## HexCer 18:0;O2/24:0;O

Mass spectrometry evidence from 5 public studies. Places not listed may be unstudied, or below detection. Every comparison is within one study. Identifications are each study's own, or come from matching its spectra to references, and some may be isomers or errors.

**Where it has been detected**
• superior frontal white matter (Homo sapiens): 1 study
• superior parietal white matter (Homo sapiens): 1 study
• dorsolateral prefrontal cortex (Homo sapiens): 1 study
• brain (Mesocricetus auratus): 1 study
• brain (Mus musculus): 1 study
• brown adipose tissue (Mus musculus): 1 study
• blood serum (Rattus norvegicus): 1 study